== Serine/threonine-protein kinase US3 (US3), Human herpesvirus 1 ==

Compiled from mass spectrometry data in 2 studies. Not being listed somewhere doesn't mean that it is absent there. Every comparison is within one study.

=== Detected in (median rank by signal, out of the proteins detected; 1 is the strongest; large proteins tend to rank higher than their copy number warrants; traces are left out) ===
- monocyte-derived mature dendritic cells (Homo sapiens with Human alphaherpesvirus 2); rank 1400 of 3900 (1 study)
- mature monocyte-derived dendritic cells (Homo sapiens with human herpesvirus 2); rank 1400 of 3800 (1 study)
- monocyte-derived mature dendritic cells (Homo sapiens with Human alphaherpesvirus 1); rank 1600 of 3900 (1 study)
- mature monocyte-derived dendritic cells (Homo sapiens with human herpesvirus 1); rank 1700 of 3800 (1 study)
- iPSC-derived neurons (Homo sapiens with Human alphaherpesvirus 1); rank 5100 of 8400 (1 study)

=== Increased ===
- human iPSC-derived (KOLF2.1J) neurons differentiated for 21 days | HSV-1 (MOI 0.1, 5 days) vs mock infection | 16x (n=3)
- human iPSC-derived (KOLF2.1J) neurons differentiated for 21 days | HSV-1 (MOI 1, 5 days) vs mock infection | 18x (n=3)
- human iPSC-derived (KOLF2.1J) neurons differentiated for 21 days | HSV-1 (MOI 5, 5 days) vs mock infection | 15x (n=3)